## Zea mays ZEAMMB73_Zm00001d040084 – Fructose-bisphosphate aldolase [A0A1D6MN18]

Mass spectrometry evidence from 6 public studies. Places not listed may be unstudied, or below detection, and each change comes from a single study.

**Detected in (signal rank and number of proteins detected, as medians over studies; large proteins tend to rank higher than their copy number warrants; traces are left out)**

  root (Zea mays with Herbaspirillum seropedicae); rank 150 of 1000 (1 study)
  root; rank 220 of 1000 (4 studies, 66 to 490)
  leaf; rank 360 of 1500 (1 study)
  embryo; rank 750 of 1700 (1 study)

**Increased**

  Herbaspirillum seropedicae HRC54 inoculation vs uninoculated, in roots of maize seedlings (var. Dekalb 7815) grown in CaCl2 solution: 1.8-fold (n=3)

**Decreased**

  low nitrogen (10% N) vs high nitrogen (100% N), in roots of popcorn inbred line P2 (high nitrogen use efficiency) at V6 stage: 1.9-fold (n=3)